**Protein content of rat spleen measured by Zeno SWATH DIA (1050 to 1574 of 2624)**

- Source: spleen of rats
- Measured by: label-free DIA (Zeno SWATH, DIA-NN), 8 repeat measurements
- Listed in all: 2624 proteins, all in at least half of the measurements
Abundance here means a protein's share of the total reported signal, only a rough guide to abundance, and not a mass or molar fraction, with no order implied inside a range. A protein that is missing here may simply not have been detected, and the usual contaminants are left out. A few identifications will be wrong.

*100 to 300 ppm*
symbol	protein_name
Aak1	AP2-associated protein kinase 1
Abi1	Abl interactor 1
Add3	Gamma-adducin
Afm	Afamin
Agfg1	Arf-GAP domain and FG repeat-containing protein 1
Ahcyl1	S-adenosylhomocysteine hydrolase-like protein 1
Akr7a2	Aflatoxin B1 aldehyde reductase member 2
Aldh6a1	Methylmalonate-semialdehyde/malonate-semialdehyde dehydrogenase [acylating], mitochondrial
Atg101	Autophagy-related protein 101
Atp2b4	Plasma membrane calcium-transporting ATPase 4
Bzw2	eIF5-mimic protein 1
Ccs	Copper chaperone for superoxide dismutase
Cops4	COP9 signalosome complex subunit 4
Cox7a2	Cytochrome c oxidase subunit 7A2, mitochondrial
Cpne9	Copine-9
Csnk2a1	Casein kinase II subunit alpha
Ctbp1	C-terminal-binding protein 1
Ctnnb1	Catenin beta-1
Ddah2	Putative hydrolase DDAH2
Dnajc3	DnaJ homolog subfamily C member 3
Dnm3	Dynamin-3
Fkbp9	Peptidyl-prolyl cis-trans isomerase FKBP9
Fnbp1	Formin-binding protein 1
Gpx3	Glutathione peroxidase 3
Grk2	Beta-adrenergic receptor kinase 1
Grm1	Metabotropic glutamate receptor 1
Grpel1	GrpE protein homolog 1, mitochondrial
Gusb	Beta-glucuronidase
Ik	Protein Red
Itih3	Inter-alpha-trypsin inhibitor heavy chain H3
Kif1c	Kinesin-like protein KIF1C
Lrpap1	Alpha-2-macroglobulin receptor-associated protein
Med23	Mediator of RNA polymerase II transcription subunit 23
Mob1a	MOB kinase activator 1A
Mt-atp8	ATP synthase F(0) complex subunit 8
Nudcd2	NudC domain-containing protein 2
Nup62	Nuclear pore glycoprotein p62
Nup93	Nuclear pore complex protein Nup93
Oat	Ornithine aminotransferase, mitochondrial
Osgep	tRNA N6-adenosine threonylcarbamoyltransferase
Pacsin2	Protein kinase C and casein kinase substrate in neurons 2 protein
Parva	Alpha-parvin
Pdcd10	Programmed cell death protein 10
Pdlim2	PDZ and LIM domain protein 2
Pds5b	Sister chromatid cohesion protein PDS5 homolog B
Pgrmc2	Membrane-associated progesterone receptor component 2
Plek	Pleckstrin
Pnpo	Pyridoxine-5'-phosphate oxidase
Ppp1r9b	Neurabin-2
Ppp3ca	Protein phosphatase 3 catalytic subunit alpha
Prkar2a	cAMP-dependent protein kinase type II-alpha regulatory subunit
Prmt1	Protein arginine N-methyltransferase 1
Pxn	Paxillin
Qars1	Glutamine--tRNA ligase
Rab21	Ras-related protein Rab-21
Rgs19	Regulator of G-protein signaling 19
Rnpep	Aminopeptidase B
Sec13	Protein SEC13 homolog
Sh3bp1	SH3 domain-binding protein 1
Slc2a3	Solute carrier family 2, facilitated glucose transporter member 3
Smarcd2	SWI/SNF-related matrix-associated actin-dependent regulator of chromatin subfamily D member 2
Ssbp1	Single-stranded DNA-binding protein, mitochondrial
Strn	Striatin
Synpo2	Synaptopodin-2
Tars1	Threonine--tRNA ligase 1, cytoplasmic
Tgfb1i1	Transforming growth factor beta-1-induced transcript 1 protein
Tmed5	Transmembrane emp24 domain-containing protein 5
Tmem30a	Cell cycle control protein 50A
U2af1l4	Splicing factor U2AF 26 kDa subunit
Ugt2b1	UDP-glucuronosyltransferase 2B1
Vcpip1	Deubiquitinating protein VCPIP1
Vwa5a	von Willebrand factor A domain-containing protein 5A

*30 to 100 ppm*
symbol	description
Abcb7	Iron-sulfur clusters transporter ABCB7, mitochondrial
Abhd12	Lysophosphatidylserine lipase ABHD12
Abhd14b	Putative protein-lysine deacylase ABHD14B
Acads	Short-chain specific acyl-CoA dehydrogenase, mitochondrial
Acadvl	Very long-chain specific acyl-CoA dehydrogenase, mitochondrial
Acbd3	Golgi resident protein GCP60
Acot7	Cytosolic acyl coenzyme A thioester hydrolase
Acp2	Lysosomal acid phosphatase
Acsl1	Long-chain-fatty-acid--CoA ligase 1
Acy1a	Aminoacylase-1A
Adam10	Disintegrin and metalloproteinase domain-containing protein 10
Add2	Beta-adducin
Adh1	Alcohol dehydrogenase 1
Adi1	Acireductone dioxygenase
Adprh	ADP-ribosylhydrolase ARH1
Ago2	Protein argonaute-2
Aifm1	Apoptosis-inducing factor 1, mitochondrial
Aimp2	Aminoacyl tRNA synthase complex-interacting multifunctional protein 2
Aip	AH receptor-interacting protein
Akap2	A-kinase anchor protein 2
Aldh3a2	Aldehyde dehydrogenase family 3 member A2
Aldh3b1	Aldehyde dehydrogenase family 3 member B1
Aldh4a1	Delta-1-pyrroline-5-carboxylate dehydrogenase, mitochondrial
Aldh7a1	Alpha-aminoadipic semialdehyde dehydrogenase
Alox12	Polyunsaturated fatty acid lipoxygenase ALOX12
Alox15	Polyunsaturated fatty acid lipoxygenase ALOX15
Anpep	Aminopeptidase N
Ap3m1	AP-3 complex subunit mu-1
Apmap	Adipocyte plasma membrane-associated protein
Apoc1	Apolipoprotein C-I
Aqp1	Aquaporin-1
Arfgap2	ADP-ribosylation factor GTPase-activating protein 2
Arfgap3	ADP-ribosylation factor GTPase-activating protein 3
Arhgap15	Rho GTPase-activating protein 15
Arhgap27	Rho GTPase-activating protein 27
Arhgef2	Rho guanine nucleotide exchange factor 2
Arhgef6	Rho guanine nucleotide exchange factor 6
Arhgef7	Rho guanine nucleotide exchange factor 7
Arl3	ADP-ribosylation factor-like protein 3
Arrb1	Beta-arrestin-1
Arsb	Arylsulfatase B
Asap1	Arf-GAP with SH3 domain, ANK repeat and PH domain-containing protein 1
Asns	Asparagine synthetase [glutamine-hydrolyzing]
Aspa	Aspartoacylase
Atad1	Outer mitochondrial transmembrane helix translocase
Atad3a	ATPase family AAA domain-containing protein 3A
Atg3	Ubiquitin-like-conjugating enzyme ATG3
Atl1	Atlastin-1
Atp2b1	Plasma membrane calcium-transporting ATPase 1
Atp5mg	ATP synthase F(0) complex subunit g, mitochondrial
Atp5mk	ATP synthase F(0) complex subunit k, mitochondrial
Atp6v1c1	V-type proton ATPase subunit C 1
Auh	Methylglutaconyl-CoA hydratase, mitochondrial
Babam2	BRISC and BRCA1-A complex member 2
Bag1	BAG family molecular chaperone regulator 1
Bax	Apoptosis regulator BAX
Bcam	Basal cell adhesion molecule
Bcat2	Branched-chain-amino-acid aminotransferase, mitochondrial
Bckdha	2-oxoisovalerate dehydrogenase subunit alpha, mitochondrial
Bdh1	D-beta-hydroxybutyrate dehydrogenase, mitochondrial
Btla	B- and T-lymphocyte attenuator
Bud31	Protein BUD31 homolog
Bzw1	eIF5-mimic protein 2
C4	Complement C4
C9	Complement component C9
Camk2g	Calcium/calmodulin-dependent protein kinase type II subunit gamma
Cand2	Cullin-associated NEDD8-dissociated protein 2
Casp3	Caspase-3
Cc2d1a	Coiled-coil and C2 domain-containing protein 1A
Cc2d1b	Coiled-coil and C2 domain-containing protein 1B
Ccdc22	Coiled-coil domain-containing protein 22
Ccdc93	Coiled-coil domain-containing protein 93
Cel	Bile salt-activated lipase
Cela2a	Chymotrypsin-like elastase family member 2A
Celf1	CUGBP Elav-like family member 1
Cept1	Choline/ethanolaminephosphotransferase 1
Ces1c	Carboxylesterase 1C
Chd5	Chromodomain-helicase-DNA-binding protein 5
Chordc1	Cysteine and histidine-rich domain-containing protein 1
Chtop	Chromatin target of PRMT1 protein
Ciao1	Probable cytosolic iron-sulfur protein assembly protein CIAO1
Cirbp	Cold-inducible RNA-binding protein
Clasp2	CLIP-associating protein 2
Clic5	Chloride intracellular channel protein 5
Clip1	CAP-Gly domain-containing linker protein 1
Cog7	Conserved oligomeric Golgi complex subunit 7
Col5a1	Collagen alpha-1(V) chain
Colec12	Collectin-12
Copg1	Coatomer subunit gamma-1
Cops2	COP9 signalosome complex subunit 2
Cops3	COP9 signalosome complex subunit 3
Cpa2	Carboxypeptidase A2
Cpb1	Carboxypeptidase B
Cryl1	Lambda-crystallin homolog
Csde1	Cold shock domain-containing protein E1
Csnk1g3	Casein kinase I isoform gamma-3
Cst3	Cystatin-C
Ctcf	Transcriptional repressor CTCF
Ctsh	Pro-cathepsin H
Ctss	Cathepsin S
Cul3	Cullin-3
Cul5	Cullin-5
Cuta	Protein CutA
Cyb5r3	NADH-cytochrome b5 reductase 3
Cybc1	Cytochrome b-245 chaperone 1
Cygb	Cytoglobin
Cyp3a2	Cytochrome P450 3A2
Cyth2	Cytohesin-2
Czib	CXXC motif containing zinc binding protein
Dcps	m7GpppX diphosphatase
Dctn1	Dynactin subunit 1
Dcxr	L-xylulose reductase
Dhfr	Dihydrofolate reductase
Dlgap4	Disks large-associated protein 4
Dnai1	Dynein axonemal intermediate chain 1
Dnph1	5-hydroxymethyl-dUMP N-hydrolase
Dpep1	Dipeptidase 1
Dpp7	Dipeptidyl peptidase 2
Dr1	Protein Dr1
Dync1li1	Cytoplasmic dynein 1 light intermediate chain 1
Dync1li2	Cytoplasmic dynein 1 light intermediate chain 2
Dynlrb1	Dynein light chain roadblock-type 1
Eci2	Enoyl-CoA delta isomerase 2
Ecm1	Extracellular matrix protein 1
Edc4	Enhancer of mRNA-decapping protein 4
Eif1a	Eukaryotic translation initiation factor 1A
Eif5b	Eukaryotic translation initiation factor 5B
Eln	Elastin
Emc10	ER membrane protein complex subunit 10
Emc8	ER membrane protein complex subunit 8
Emd	Emerin
Eml1	Echinoderm microtubule-associated protein-like 1
Eml2	Echinoderm microtubule-associated protein-like 2
Ensa	Alpha-endosulfine
Entpd1	Ectonucleoside triphosphate diphosphohydrolase 1
Epn1	Epsin-1
Erap1	Endoplasmic reticulum aminopeptidase 1
Ermp1	Endoplasmic reticulum metallopeptidase 1
Exoc4	Exocyst complex component 4
Exoc5	Exocyst complex component 5
F11r	Junctional adhesion molecule A
F2	Prothrombin
Fah	Fumarylacetoacetase
Fahd1	Oxaloacetate tautomerase FAHD1, mitochondrial
Fam136a	Protein FAM136A
Farsa	Phenylalanine--tRNA ligase alpha subunit
Fbxo7	F-box only protein 7
Fcgrt	IgG receptor FcRn large subunit p51
Fcho2	F-BAR domain only protein 2
Fdxr	NADPH:adrenodoxin oxidoreductase, mitochondrial
Fip1l1	Pre-mRNA 3'-end-processing factor FIP1
Flot1	Flotillin-1
Fmod	Fibromodulin
Fxr1	RNA-binding protein FXR1
Gabarapl2	Gamma-aminobutyric acid receptor-associated protein-like 2
Gak	Cyclin-G-associated kinase
Gclc	Glutamate--cysteine ligase catalytic subunit
Gcsh	Glycine cleavage system H protein, mitochondrial
Gdi1	Rab GDP dissociation inhibitor alpha
Gfpt1	Glutamine--fructose-6-phosphate aminotransferase [isomerizing] 1
Gga3	ADP-ribosylation factor-binding protein GGA3
Git1	ARF GTPase-activating protein GIT1
Gja1	Gap junction alpha-1 protein
Glg1	Golgi apparatus protein 1
Gls	Glutaminase kidney isoform, mitochondrial
Glyr1	Cytokine-like nuclear factor N-PAC
Gna13	Guanine nucleotide-binding protein subunit alpha-13
Gnai3	Guanine nucleotide-binding protein G(i) subunit alpha-3
Gnaq	Guanine nucleotide-binding protein G(q) subunit alpha
Gorasp2	Golgi reassembly-stacking protein 2
Gp5	Platelet glycoprotein V
Gpd2	Glycerol-3-phosphate dehydrogenase, mitochondrial
Gphn	Gephyrin
Gps1	COP9 signalosome complex subunit 1
Gpx4	Phospholipid hydroperoxide glutathione peroxidase
Gripap1	GRIP1-associated protein 1
Gss	Glutathione synthetase
Gsta4	Glutathione S-transferase alpha-4
Gtf2b	Transcription initiation factor IIB
Gucy1a1	Guanylate cyclase soluble subunit alpha-1
Hbs1l	HBS1-like protein
Hexa	Beta-hexosaminidase subunit alpha
Hexb	Beta-hexosaminidase subunit beta
Hexim1	Protein HEXIM1
Hibadh	3-hydroxyisobutyrate dehydrogenase, mitochondrial
Hmgcl	Hydroxymethylglutaryl-CoA lyase, mitochondrial
Homer3	Homer protein homolog 3
Hrg	Histidine-rich glycoprotein
Hsdl2	Hydroxysteroid dehydrogenase-like protein 2
Ide	Insulin-degrading enzyme
Igg-2a	Ig gamma-2A chain C region
Ilf2	Interleukin enhancer-binding factor 2
Irgm	Immunity-related GTPase family M protein
Isca1	Iron-sulfur cluster assembly 1 homolog, mitochondrial
Isyna1	Inositol-3-phosphate synthase 1
Jpt2	Jupiter microtubule associated homolog 2
Jup	Junction plakoglobin
Kank2	KN motif and ankyrin repeat domain-containing protein 2
Kif2a	Kinesin-like protein KIF2A
Klc1	Kinesin light chain 1
Kng1	Kininogen-1
Kpna1	Importin subunit alpha-5
Krt18	Keratin, type I cytoskeletal 18
Krt19	Keratin, type I cytoskeletal 19
Lamb2	Laminin subunit beta-2
Lancl1	Glutathione S-transferase LANCL1
Larp7	La-related protein 7
Letm1	Mitochondrial proton/calcium exchanger protein
Lgals3bp	Galectin-3-binding protein
Lgals9	Galectin-9
Lgmn	Legumain
Lin7c	Protein lin-7 homolog C
Lipa	Lysosomal acid lipase/cholesteryl ester hydrolase
Lnpep	Leucyl-cystinyl aminopeptidase
Lpcat3	Lysophospholipid acyltransferase 5
Lrp2	Low-density lipoprotein receptor-related protein 2
Lrpprc	Leucine-rich PPR motif-containing protein, mitochondrial
Lrrfip1	Leucine-rich repeat flightless-interacting protein 1
Lrrfip2	Leucine-rich repeat flightless-interacting protein 2
Ltbp1	Latent-transforming growth factor beta-binding protein 1
Lxn	Latexin
Magi2	Membrane-associated guanylate kinase, WW and PDZ domain-containing protein 2
Maoa	Amine oxidase [flavin-containing] A
Map1	T-kininogen 1
Map1lc3a	Microtubule-associated protein 1 light chain 3 alpha
Map1s	Microtubule-associated protein 1S
Mapkapk3	MAP kinase-activated protein kinase 3
Mapre2	Microtubule-associated protein RP/EB family member 2
Mat2b	Methionine adenosyltransferase 2 subunit beta
Mcfd2	Multiple coagulation factor deficiency protein 2 homolog
Mcm6	DNA replication licensing factor MCM6
Mecp2	Methyl-CpG-binding protein 2
Memo1	Protein MEMO1
Metap2	Methionine aminopeptidase 2
Mical1	[F-actin]-monooxygenase MICAL1
Mink1	Misshapen-like kinase 1
Mipep	Mitochondrial intermediate peptidase
Mob4	MOB-like protein phocein
Mogs	Mannosyl-oligosaccharide glucosidase
Mpig6b	Megakaryocyte and platelet inhibitory receptor G6b
Mprip	Myosin phosphatase Rho-interacting protein
Mri1	Methylthioribose-1-phosphate isomerase
Mrpl37	Large ribosomal subunit protein mL37
Mtarc2	Mitochondrial amidoxime reducing component 2
Mybbp1a	Myb-binding protein 1A
Myg1	MYG1 exonuclease
Myo1d	Unconventional myosin-Id
Myo1e	Unconventional myosin-Ie
Ncbp1	Nuclear cap-binding protein subunit 1
Nceh1	Neutral cholesterol ester hydrolase 1
Ncln	BOS complex subunit NCLN
Ncstn	Nicastrin
Ndrg1	Protein NDRG1
Ndrg3	Protein NDRG3
Ndufa10	NADH dehydrogenase [ubiquinone] 1 alpha subcomplex subunit 10, mitochondrial
Ndufb1	NADH dehydrogenase [ubiquinone] 1 beta subcomplex subunit 1
Ndufs2	NADH dehydrogenase [ubiquinone] iron-sulfur protein 2, mitochondrial
Nefm	Neurofilament medium polypeptide
Nenf	Neudesin
Nfs1	Cysteine desulfurase
Nherf2	Na(+)/H(+) exchange regulatory cofactor NHE-RF2
Niban1	Protein Niban 1
Niban2	Protein Niban 2
Nid1	Nidogen-1
Nit2	Omega-amidase NIT2
Nln	Neurolysin, mitochondrial
Nme1	Nucleoside diphosphate kinase A
Nmral1	NmrA-like family domain-containing protein 1
Nploc4	Nuclear protein localization protein 4 homolog
Nptn	Neuroplastin
Nt5c3b	7-methylguanosine phosphate-specific 5'-nucleotidase
Nt5e	5'-nucleotidase
Nubp2	Cytosolic Fe-S cluster assembly factor NUBP2
Numb	Protein numb homolog
Nup210	Nuclear pore membrane glycoprotein 210
Nup50	Nuclear pore complex protein Nup50
Nup54	Nuclear pore complex protein Nup54
Nup88	Nuclear pore complex protein Nup88
Nup98	Nuclear pore complex protein Nup98-Nup96
Nxf1	Nuclear RNA export factor 1
Ociad1	OCIA domain-containing protein 1
Oga	Protein O-GlcNAcase
Ogt	UDP-N-acetylglucosamine--peptide N-acetylglucosaminyltransferase 110 kDa subunit
Opa1	Dynamin-like GTPase OPA1, mitochondrial
Oplah	5-oxoprolinase
Optn	Optineurin
P20767	Ig lambda-2 chain C region
Pacs1	Phosphofurin acidic cluster sorting protein 1
Pacsin1	Protein kinase C and casein kinase substrate in neurons protein 1
Pak1	Serine/threonine-protein kinase PAK 1
Palm	Paralemmin-1
Pbxip1	Pre-B-cell leukemia transcription factor-interacting protein 1
Pcca	Propionyl-CoA carboxylase alpha chain, mitochondrial
Pcyox1	Prenylcysteine oxidase 1
Pdcd6	Programmed cell death protein 6
Pde5a	cGMP-specific 3',5'-cyclic phosphodiesterase
Pdlim3	PDZ and LIM domain protein 3
Pdlim4	PDZ and LIM domain protein 4
Pdxp	Chronophin
Pecam1	Platelet endothelial cell adhesion molecule
Pfkl	ATP-dependent 6-phosphofructokinase, liver type
Pfkp	ATP-dependent 6-phosphofructokinase, platelet type
Pgp	Glycerol-3-phosphate phosphatase
Phf11l	PHD finger protein 11-like
Pi4ka	Phosphatidylinositol 4-kinase alpha
Pik3r1	Phosphatidylinositol 3-kinase regulatory subunit alpha
Pitpnb	Phosphatidylinositol transfer protein beta isoform
Pkn1	Serine/threonine-protein kinase N1
Plekhf1	Pleckstrin homology domain-containing family F member 1
Plgrkt	Plasminogen receptor (KT)
Plpp3	Phospholipid phosphatase 3
Plvap	Plasmalemma vesicle-associated protein
Pmpca	Mitochondrial-processing peptidase subunit alpha
Podxl	Podocalyxin
Poglut3	Protein O-glucosyltransferase 3
Por	NADPH--cytochrome P450 reductase
Ppat	Amidophosphoribosyltransferase
Ppif	Peptidyl-prolyl cis-trans isomerase F, mitochondrial
Ppig	Peptidyl-prolyl cis-trans isomerase G
Ppm1a	Protein phosphatase 1A
Ppm1b	Protein phosphatase 1B
Ppp1cc	Serine/threonine-protein phosphatase PP1-gamma catalytic subunit
Ppp1r2	Protein phosphatase inhibitor 2
Ppp2r2a	Serine/threonine-protein phosphatase 2A 55 kDa regulatory subunit B alpha isoform
Ppt1	Palmitoyl-protein thioesterase 1
Preb	Guanine nucleotide-exchange factor SEC12
Prep	Prolyl endopeptidase
Prkaa1	5'-AMP-activated protein kinase catalytic subunit alpha-1
Prkcb	Protein kinase C beta type
Prkra	Interferon-inducible double-stranded RNA-dependent protein kinase activator A
Prp4k	Serine/threonine-protein kinase PRP4 homolog
Prpf6	Pre-mRNA-processing factor 6
Prps2	Ribose-phosphate pyrophosphokinase 2
Prpsap1	Phosphoribosyl pyrophosphate synthase-associated protein 1
Prxl2a	Peroxiredoxin-like 2A
Psmb6	Proteasome subunit beta type-6
Psmb8	Proteasome subunit beta type-8
Pspc1	Paraspeckle component 1
Ptgr2	Prostaglandin reductase 2
Ptk2b	Protein-tyrosine kinase 2-beta
Ptpn11	Tyrosine-protein phosphatase non-receptor type 11
Pycr3	Pyrroline-5-carboxylate reductase 3
Rab2a	Ras-related protein Rab-2A
Rab4b	Ras-related protein Rab-4B
Rab9a	Ras-related protein Rab-9A
Rabep2	Rab GTPase-binding effector protein 2
Rabif	Guanine nucleotide exchange factor MSS4
Ralb	Ras-related protein Ral-B
Rasa3	Ras GTPase-activating protein 3
Rasgrp2	RAS guanyl-releasing protein 2
Raver1	Ribonucleoprotein PTB-binding 1
Rbbp9	Serine hydrolase RBBP9
Rbm10	RNA-binding protein 10
Rbm42	RNA-binding protein 42
Rcn2	Reticulocalbin-2
Rcn3	Reticulocalbin-3
Rexo2	Oligoribonuclease, mitochondrial
Rfc2	Replication factor C subunit 2
Rgs18	Regulator of G-protein signaling 18
Rheb	GTP-binding protein Rheb
Rida	2-iminobutanoate/2-iminopropanoate deaminase
Rnf181	E3 ubiquitin-protein ligase RNF181
Rnmt	mRNA cap guanine-N(7) methyltransferase
Rock1	Rho-associated protein kinase 1
Rock2	Rho-associated protein kinase 2
Rps6ka1	Ribosomal protein S6 kinase alpha-1
Rwdd1	RWD domain-containing protein 1
Samm50	Sorting and assembly machinery component 50 homolog
Sart1	U4/U6.U5 tri-snRNP-associated protein 1
Sbds	Ribosome maturation protein SBDS
Sbno1	Protein strawberry notch homolog 1
Scoc	Short coiled-coil protein
Sdcbp	Syntenin-1
Sec11a	Signal peptidase complex catalytic subunit SEC11A
Septin1	Septin-1
Serpina3n	Serine protease inhibitor A3N
Serpina6	Corticosteroid-binding globulin
Serpinb10	Serpin B10
Sf3a2	Splicing factor 3A subunit 2
Sfr1	Swi5-dependent recombination DNA repair protein 1 homolog
Skap2	Src kinase-associated phosphoprotein 2
Skic8	Superkiller complex protein 8
Slc25a11	Mitochondrial 2-oxoglutarate/malate carrier protein
Slc27a1	Long-chain fatty acid transport protein 1
Slc3a2	Amino acid transporter heavy chain SLC3A2
Slc44a2	Choline transporter-like protein 2
Slk	STE20-like serine/threonine-protein kinase
Smarce1	SWI/SNF-related matrix-associated actin-dependent regulator of chromatin subfamily E member 1
Smc3	Structural maintenance of chromosomes protein 3
Smu1	WD40 repeat-containing protein SMU1
Snca	Alpha-synuclein
Snx27	Sorting nexin-27
Sort1	Sortilin
Sqle	Squalene monooxygenase
Srprb	Signal recognition particle receptor subunit beta
Ssr4	Translocon-associated protein subunit delta
Stambp	STAM-binding protein
Stk10	Serine/threonine-protein kinase 10
Stk39	STE20/SPS1-related proline-alanine-rich protein kinase
Stx8	Syntaxin-8
Stxbp2	Syntaxin-binding protein 2
Syf2	Pre-mRNA-splicing factor SYF2
Synpo	Synaptopodin
Taok3	Serine/threonine-protein kinase TAO3
Tap1	Antigen peptide transporter 1
Tap2	Antigen peptide transporter 2
Tes	Testin
Tfam	Transcription factor A, mitochondrial
Thoc6	THO complex subunit 6 homolog
Timm44	Mitochondrial import inner membrane translocase subunit TIM44
Timm9	Mitochondrial import inner membrane translocase subunit Tim9
Tkfc	Triokinase/FMN cyclase
Tmed2	Transmembrane emp24 domain-containing protein 2
Tmem43	Transmembrane protein 43
Tmod2	Tropomodulin-2
Tomm22	Mitochondrial import receptor subunit TOM22 homolog
Tomm34	Mitochondrial import receptor subunit TOM34
Tomm40	Mitochondrial import receptor subunit TOM40 homolog
Tomm70	Mitochondrial import receptor subunit TOM70
Tpp2	Tripeptidyl-peptidase 2
Tsg101	Tumor susceptibility gene 101 protein
Tst	Thiosulfate sulfurtransferase
Txn2	Thioredoxin, mitochondrial
Txndc9	Thioredoxin domain-containing protein 9
Tyms	Thymidylate synthase
Uba5	Ubiquitin-like modifier-activating enzyme 5
Ube2z	Ubiquitin-conjugating enzyme E2 Z
Ubl4a	Ubiquitin-like protein 4A
Ublcp1	Ubiquitin-like domain-containing CTD phosphatase 1
Uchl3	Ubiquitin carboxyl-terminal hydrolase isozyme L3
Ufd1	Ubiquitin recognition factor in ER-associated degradation protein 1
Ufl1	E3 UFM1-protein ligase 1
Ufm1	Ubiquitin-fold modifier 1
Ugt1a1	UDP-glucuronosyltransferase 1A1
Ugt1a6	UDP-glucuronosyltransferase 1A6
Uhrf1	E3 ubiquitin-protein ligase UHRF1
Vac14	Protein VAC14 homolog
Vamp2	Vesicle-associated membrane protein 2
Vps25	Vacuolar protein-sorting-associated protein 25
Vps29	Vacuolar protein sorting-associated protein 29
Vps33b	Vacuolar protein sorting-associated protein 33B
Vti1b	Vesicle transport through interaction with t-SNAREs homolog 1B
Vwf	von Willebrand factor
Washc1	WASH complex subunit 1
Washc2	WASH complex subunit 2
Wdr77	Methylosome protein WDR77
Wnk1	Serine/threonine-protein kinase WNK1
Xpnpep1	Xaa-Pro aminopeptidase 1
Ykt6	Synaptobrevin homolog YKT6
Zc3h15	Zinc finger CCCH domain-containing protein 15
Zc3h18	Zinc finger CCCH domain-containing protein 18
Zfand2b	AN1-type zinc finger protein 2B
Zwint	Outer kinetochore KNL1 complex subunit ZWINT